5-methyltetrahydropteroyltriglutamate-- homocysteine S-methyltransferase (metE) in Azotobacter vinelandii

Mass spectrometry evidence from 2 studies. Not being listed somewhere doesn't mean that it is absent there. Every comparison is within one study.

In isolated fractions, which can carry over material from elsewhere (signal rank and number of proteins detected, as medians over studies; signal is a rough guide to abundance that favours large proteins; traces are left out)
cultured cells, cytoplasm | rank 27 of 750 (1 study)
cultured cells, partially purified extract | rank 37 of 1300 (1 study)
cultured cells, outer membrane | rank 37 of 430 (1 study)